== Os04g0685200 protein (Os04g0685200), Oryza sativa [Q0J8V7] ==

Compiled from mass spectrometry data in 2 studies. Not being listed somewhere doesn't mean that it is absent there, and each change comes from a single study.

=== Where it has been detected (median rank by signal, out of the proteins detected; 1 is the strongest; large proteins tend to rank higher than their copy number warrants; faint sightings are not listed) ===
shoot | no. 1600 of 4300 (1 study)
shoot (Oryza sativa with Rhizoctonia solani) | no. 1700 of 4300 (1 study)
seed | no. 3400 of 6000 (1 study)

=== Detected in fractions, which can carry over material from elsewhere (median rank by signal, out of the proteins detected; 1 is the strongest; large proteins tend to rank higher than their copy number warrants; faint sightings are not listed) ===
shoot, extracellular vesicles | no. 750 of 3900 (1 study)
shoot, extracellular vesicles (Oryza sativa with Rhizoctonia solani) | no. 970 of 3300 (1 study)

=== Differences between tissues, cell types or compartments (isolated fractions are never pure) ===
Oryza sativa | seed vs leaf | 2x higher (n=3)